**Mcf2l (Guanine nucleotide exchange factor DBS), Rattus norvegicus**

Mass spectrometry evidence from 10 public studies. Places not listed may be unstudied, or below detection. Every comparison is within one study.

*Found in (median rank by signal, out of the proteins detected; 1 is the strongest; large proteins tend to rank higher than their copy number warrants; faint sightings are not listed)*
  neurointermediate lobe of pituitary | no. 2600 of 7400 (2 studies, 2400 to 2700)
  cultured neuronal cells | no. 2600 of 6300 (1 study)
  frontal cortex | no. 2700 of 6700 (1 study)
  lateral septum | no. 2400 of 3800 (1 study)
  INS-1E cells | no. 4800 of 10000 (1 study)
  hippocampus | no. 4900 of 8500 (2 studies, 4300 to 5500)
  glomerulus | no. 4200 of 6200 (1 study)
  heart | no. 4400 of 6700 (1 study)

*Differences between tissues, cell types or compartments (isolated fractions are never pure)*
  Rattus norvegicus INS-1E cells | nucleus vs total lysate | 3x lower (n=3)